== Taurodeoxycholic acid 3-sulfate ==

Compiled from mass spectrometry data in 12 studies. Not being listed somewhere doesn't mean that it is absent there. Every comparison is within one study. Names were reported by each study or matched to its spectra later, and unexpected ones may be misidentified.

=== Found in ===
• blood plasma (Homo sapiens); 7 studies
• blood serum (Homo sapiens); 4 studies
• urine (Homo sapiens); 2 studies
• blood serum (Homo sapiens with Plasmodium falciparum); 1 study
• proximal small intestine contents (Mus musculus); 1 study
• mid small intestine contents (Mus musculus); 1 study
• distal small intestine contents (Mus musculus); 1 study
• cecal contents (Mus musculus); 1 study
• colon contents (Mus musculus); 1 study
• blood plasma (Rattus norvegicus); 1 study

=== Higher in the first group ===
• melioidosis vs culture-negative suspected infection [blood plasma of adult patients hospitalized with suspected infection and control participants]: 3.2-fold (n=22)
• Plasmodium falciparum malaria vs before infection [serum of children]: 1.8-fold (n=99)
• cholelithiasis with Liver-Gallbladder Damp-Heat syndrome vs healthy [serum of adults with cholelithiasis vs serum of adults]: 2.1-fold (n=28)
• amoxicillin vs vehicle [luminal contents of the stomach of C57BL/6 mice]: 4.4-fold (n=6)